## PF3D7_1116000, Rhoptry neck protein 4 in Plasmodium falciparum

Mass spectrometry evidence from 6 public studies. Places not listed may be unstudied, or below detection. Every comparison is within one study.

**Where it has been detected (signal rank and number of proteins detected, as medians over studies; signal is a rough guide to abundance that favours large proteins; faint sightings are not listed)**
  cultured cells (Plasmodium falciparum with Homo sapiens) [no. 420 of 2500 (1 study)]
  gametocytes [no. 580 of 4300 (1 study)]
  cultured cells [no. 730 of 3800 (2 studies, 590 to 870)]
  asexual blood stage (Plasmodium falciparum with Homo sapiens) [no. 1900 of 5900 (1 study)]
  stage V gametocytes [no. 1500 of 2300 (1 study)]

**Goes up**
  DPL deletion vs wild type, day 9 [Plasmodium falciparum IGP2 gametocytes in cultured human red blood cells]: 1.6x (n=4)

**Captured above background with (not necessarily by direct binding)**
  PhIL1-BirA-GFP with biotin vs wild-type 3D7 with biotin [streptavidin pull-downs from Plasmodium falciparum PfPhIL1-BirA-GFP blood-stage parasites vs streptavidin pull-downs from Plasmodium falciparum 3D7 blood-stage parasites]: 2.3x (n=2)